**Cysteine desulfurase, mitochondrial (NFS1) in Gallus gallus [A0A8V0ZPZ9]**

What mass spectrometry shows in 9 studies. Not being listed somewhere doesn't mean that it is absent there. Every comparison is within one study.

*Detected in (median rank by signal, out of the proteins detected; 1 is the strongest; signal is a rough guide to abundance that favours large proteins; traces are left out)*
- DT40 cells: no. 290 of 5100 (2 studies, 220 to 360)
- liver: no. 1100 of 5300 (1 study)
- midbrain: no. 1200 of 5800 (1 study)
- chondrogenic micromass culture: no. 1300 of 5900 (1 study)
- brain: no. 2000 of 6300 (1 study)
- embryonic fibroblasts: no. 1500 of 2300 (1 study)
- bursa of Fabricius (Gallus gallus with Reticuloendotheliosis virus): no. 3100 of 5600 (1 study)

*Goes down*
- chondrogenic micromass cultures from chicken embryonic limb bud chondroprogenitor cells | day 15 vs day 1 of chondrogenic culture | 1.9x (n=3)
- chondrogenic micromass cultures from chicken embryonic limb bud chondroprogenitor cells | day 6 vs day 1 of chondrogenic culture | 2.4x (n=3)

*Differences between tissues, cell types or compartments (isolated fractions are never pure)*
- Gallus gallus embryo cells | migrasomes (trypsin) vs cell body | 1.6x higher (n=2)